== Polr2m, DNA-directed RNA polymerase II subunit GRINL1A in Mus musculus ==

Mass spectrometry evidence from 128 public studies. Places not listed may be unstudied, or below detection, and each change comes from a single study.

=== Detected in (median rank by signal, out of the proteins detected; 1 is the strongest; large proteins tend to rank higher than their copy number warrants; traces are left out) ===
- Pfa1 cells: no. 500 of 4100 (1 study)
- Renca cells: no. 450 of 920 (1 study)
- cortex: no. 1100 of 4600 (2 studies, 1000 to 1200)
- induced regulatory T cells: no. 1200 of 3800 (1 study)
- cortical cultures: no. 640 of 1100 (1 study)
- forebrain: no. 950 of 1800 (1 study)
- spleen T cells: no. 1500 of 3300 (1 study)
- mini-oocytes: no. 2000 of 6000 (1 study)
- primary myoblasts: no. 2000 of 6000 (1 study)
- cerebellum: no. 1600 of 3600 (3 studies, 1000 to 1700)
- neocortex: no. 2000 of 5100 (1 study)
- embryonic cerebral cortex: no. 2200 of 6200 (2 studies, 1500 to 2900)
- bEnd.3 cells: no. 2300 of 5600 (1 study)
- NIH-3T3 cells: no. 2400 of 5700 (3 studies, 2100 to 3900)
- cerebral cortex: no. 2600 of 6800 (2 studies, 1600 to 3600)
- skeletal muscle: no. 2200 of 4600 (3 studies, 2100 to 5400)
- left ventricle: no. 2300 of 4800 (1 study)
- podocytes: no. 2900 of 7400 (1 study)
- right ventricle: no. 2400 of 4900 (1 study)
- CD4+ T cells: no. 2900 of 6200 (2 studies, 2700 to 3100)
- kidney: no. 3200 of 6800 (3 studies, 3100 to 7000)
- LM3 cells: no. 3000 of 5800 (1 study)
- glomerulus: no. 3100 of 6200 (2 studies, 1900 to 4400)
- naive CD4+ T cells: no. 2600 of 3800 (1 study)
- visceral adipose tissue: no. 3900 of 8700 (1 study)
- embryonic fibroblasts: no. 3400 of 6700 (6 studies, 930 to 4800)
- brown adipose tissue: no. 3800 of 7900 (1 study)
- immortalized bone marrow-derived macrophages: no. 3000 of 5100 (1 study)
- neural progenitor cells: no. 3400 of 6300 (1 study)
- brain: no. 3400 of 6400 (12 studies, middle half 2500 to 4500)
- fibroblasts: no. 3400 of 6400 (2 studies, 1600 to 5200)
- quadriceps muscle: no. 2900 of 4700 (2 studies, 2600 to 3300)
- heart: no. 3000 of 4900 (3 studies, 1400 to 3400)
- epididymal white adipose tissue: no. 3600 of 6700 (2 studies, 2200 to 5000)
- liver sinusoidal endothelial cells: no. 3500 of 6500 (1 study)
- subcutaneous adipose tissue: no. 4200 of 8700 (1 study)
- midbrain: no. 3200 of 5100 (1 study)
- cortical neurons: no. 3800 of 7300 (2 studies, 3100 to 4600)
- large intestine: no. 3900 of 7300 (1 study)
- gonadal adipose tissue: no. 3600 of 6400 (1 study)
- blood progenitor cells: no. 4200 of 8300 (1 study)
- pancreatic islets: no. 3900 of 7200 (2 studies, 2300 to 5600)
- B cells: no. 3800 of 6800 (2 studies, 3600 to 4000)
- round spermatids: no. 3900 of 7000 (1 study)
- hypothalamus: no. 3800 of 6300 (3 studies, 2200 to 4000)
- T cells: no. 4100 of 7400 (1 study)
- striatum: no. 4100 of 7200 (4 studies, 1400 to 5100)
- spermatogonia: no. 4200 of 7300 (1 study)
- spleen: no. 4000 of 6600 (3 studies, 3800 to 4700)
- lung: no. 3900 of 6300 (3 studies, 2100 to 4500)
- embryonic stem cells: no. 3900 of 6100 (9 studies, middle half 2000 to 4200)
- Ba/F3 cells: no. 3800 of 5700 (1 study)
- subcutaneous white adipose tissue: no. 4200 of 7100 (2 studies, 3500 to 5000)
- spermatocytes: no. 4200 of 7000 (1 study)
- bone marrow inflammatory monocytes: no. 4100 of 6700 (1 study)
- bone marrow: no. 4000 of 6200 (1 study)
- glomeruli: no. 5000 of 9700 (1 study)
- forearm bone: no. 4100 of 6400 (1 study)
- testis: no. 4800 of 8400 (3 studies, 4400 to 7400)
- RAW264.7 cells: no. 4200 of 6200 (1 study)
- cytotoxic T cells: no. 4400 of 6600 (1 study)
- thalamus: no. 5100 of 8800 (1 study)
- Th2 cells: no. 4600 of 7100 (1 study)
- stomach: no. 4600 of 7100 (1 study)
- ovary: no. 4900 of 7900 (1 study)
- CD8+ T cells: no. 4700 of 7100 (5 studies, 4100 to 5200)
- B16-F10 cells: no. 4800 of 7400 (1 study)
- hematopoietic progenitor cells: no. 4600 of 6600 (1 study)
- somites: no. 5000 of 7800 (1 study)
- IMG microglial cells: no. 4900 of 7300 (1 study)
- activated B cells: no. 5100 of 7800 (2 studies, 4700 to 5600)
- anterior presomitic mesoderm: no. 5200 of 7800 (1 study)
- posterior presomitic mesoderm: no. 5100 of 7400 (1 study)
- colon: no. 5200 of 7500 (1 study)
- hepatoma cells: no. 5900 of 8600 (1 study)

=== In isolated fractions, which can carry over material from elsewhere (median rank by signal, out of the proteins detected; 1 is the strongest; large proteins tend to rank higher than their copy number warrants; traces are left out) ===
- cortical neuron neurites, neurites: no. 1000 of 4500 (1 study)

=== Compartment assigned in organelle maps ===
- cytoplasm (UniProt gives nucleus): liver

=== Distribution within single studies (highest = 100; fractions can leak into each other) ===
- skeletal muscle 100, kidney 71, brain 63, liver 60, down to stomach 38

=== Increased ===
- B cells purified from lymph nodes of adult C57BL/6 mice; anti-IgM (40 h) vs naive: 1.6x (n=3)
- epiblast-like cells differentiated for 48 h from mouse J1 embryonic stem cells vs naive mouse J1 embryonic stem cells cultured in 2i/LIF; epiblast-like cells (48 h differentiation) vs naive embryonic stem cells, both wild type: 2.7x (n=3)
- hippocampus of 10-week-old male mice; CMTR1 conditional knockout (Emx1-Cre) vs wild type: 1.4x (n=4)
- cultured primary mouse mast cells; IL-4 vs untreated: 1.6x (n=4)
- oocyte-like cells (mini-oocytes) induced in culture from mouse embryonic stem cells vs fully grown oocytes collected from ovaries of mice; 4F mini-oocytes (day 21) vs in vivo fully grown oocytes: 4.6x (n=3)
- right ventricle of adult mice; chronic hypoxia vs standard chow diet (normoxia): 2.2x (n=4)

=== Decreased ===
- splenic CD23+ B cells from mice, purified and stimulated in vitro; TLR9 ligand added vs none, in wild-type B cells stimulated with anti-IgM and anti-CD40: 1.4x (n=4)
- mouse embryonic fibroblasts and early iPSC colonies during reprogramming with Yamanaka factors; CYLD-deficient vs wild-type, day 3 of reprogramming: 2.2x (n=3)
- mouse embryonic fibroblasts and early iPSC colonies during reprogramming with Yamanaka factors; CYLD-deficient vs wild-type, day 4 of reprogramming: 2.1x (n=3)
- immortalised bone marrow-derived macrophages (iBMDM) from mice, control sgRNA; LPS (12 h) vs untreated: 2.5x (n=4)
- kidney of C57BL/6J mice; 4 weeks vs 1 week of age: 1.6x (n=10)
- Lin-negative leukemia stem cells sorted from spleens of leukemic mice; Slc6a6 (TauT) knockout vs wild type: 1.5x (n=5)
- quiescent primary lung fibroblasts from mice, grown to confluence in culture; 32 °C vs 37 °C, both in 350 mOsm/l medium: 1.5x (n=2)
- macrophages differentiated in culture from mouse Hoxb8 progenitors with M-CSF; poly(I:C) (10 µg/ml, 24 h) vs untrained: 1.9x (n=4)
- conditioned medium of cultured pancreatic cancer cells derived from KPCP mouse tumors; BB94 vs DMSO: 1.6x (n=3)
- primary hepatocytes isolated from liver of adult male C57BL/6NTac mice and 2D-cultured vs liver of adult male C57BL/6NTac mice; 24 h 2D culture of primary hepatocytes vs whole liver: quantified only in Liver (n=8)
- right ventricle of mice; Pkp2 conditional knockout vs control: 1.5x (n=5)

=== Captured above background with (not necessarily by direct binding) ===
- immunoprecipitates from mouse DPY30-mAID embryonic stem cells; anti-RNAPII pull-down vs IgG control, DMSO-treated cells: 75x (n=3)
- immunoprecipitates from mouse DPY30-mAID embryonic stem cells; anti-RNAPII pull-down vs IgG control, auxin-treated cells (8 h): 69x (n=3)
- biotinylated proteins captured from hippocampal CA1 pyramidal neurons of mice; Homer1 intrabody-TurboID vs control TurboID: 3.4x (n=4)
- Cplx4 peptide affinity purifications from detergent extracts of adult mouse retina; wild-type Cplx4 peptide pull-down vs SNARE-binding-deficient mutant Cplx4 peptide pull-down: 2.5x (n=6, technical repeats)

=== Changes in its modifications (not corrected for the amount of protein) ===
- S164 phosphorylation (Q6P6I6): Erk1-knockout, Erk2-null mouse embryonic stem cells expressing analogue-sensitive Erk2 Q103A and inducible cRAF-ErT2; 4OHT induction of cRAF-ErT2 (2 h) vs non-induced, both with DMSO: 5x higher (n=3)
- S164 phosphorylation (Q6P6I6): Erk1-knockout, Erk2-null mouse embryonic stem cells expressing analogue-sensitive Erk2 Q103A and inducible cRAF-ErT2; 1-NM-PP1 vs DMSO pretreatment, both with 4OHT induction: 3.5x lower (n=3)
- S268 phosphorylation (Q6P6I6): mouse Ba/F3 pro-B cells expressing JAK2 V617F; Ybx1 shRNA knockdown vs non-targeting shRNA: 1.5x lower (n=4)
- S268 phosphorylation (Q6P6I6): hippocampus of adult male C57BL/6N mice; pilocarpine-induced status epilepticus vs mock treatment, both 4 h after, diazepam given to both: 1.4x lower (n=4)
- S362 phosphorylation (Q6P6I6): mouse Ba/F3 pro-B cells expressing JAK2; JAK2 V617F vs wild-type JAK2, both untreated: 3x lower (n=4)
- S362 phosphorylation (Q6P6I6): mouse Ba/F3 pro-B cells expressing JAK2; EPO vs untreated, wild-type JAK2: 1.8x lower (n=4)
- S362 phosphorylation (Q6P6I6): mouse Ba/F3 pro-B cells expressing JAK2; ruxolitinib and EPO vs EPO alone, wild-type JAK2: 1.5x lower (n=4)
- S362 phosphorylation (Q6P6I6): quiescent primary lung fibroblasts from mice, grown to confluence in culture; 32 °C vs 37 °C, both in 350 mOsm/l medium: 1.5x lower (n=2)